Phosphorylated adapter RNA export protein (CELE_Y71H2B.2), Caenorhabditis elegans

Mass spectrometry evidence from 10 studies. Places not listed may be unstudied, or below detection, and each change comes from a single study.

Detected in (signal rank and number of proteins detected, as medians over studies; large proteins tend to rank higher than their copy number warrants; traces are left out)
* whole organism	#2400 of 5100 (3 studies, 1800 to 2500)
* young adult	#2700 of 5400 (1 study)
* whole body	#2600 of 5100 (3 studies, 2000 to 3500)
* whole animal	#2800 of 5000 (3 studies, 2700 to 3500)

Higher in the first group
* whole adult C. elegans worms; day 15 vs day 1 of adulthood, wild type: 1.9-fold (n=4)